== Chlorocebus sabaeus PCNA (Proliferating cell nuclear antigen) ==

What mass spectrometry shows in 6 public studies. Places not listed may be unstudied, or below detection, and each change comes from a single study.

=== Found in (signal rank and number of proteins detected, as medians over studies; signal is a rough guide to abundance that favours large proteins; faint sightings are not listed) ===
* Vero E6 cells (Chlorocebus sabaeus with Severe acute respiratory syndrome coronavirus 2); rank 240 of 4300 (5 studies, 120 to 2000)
* COS-7 cells; rank 360 of 7900 (1 study)
* Vero E6 cells; rank 1400 of 5100 (2 studies, 130 to 2600)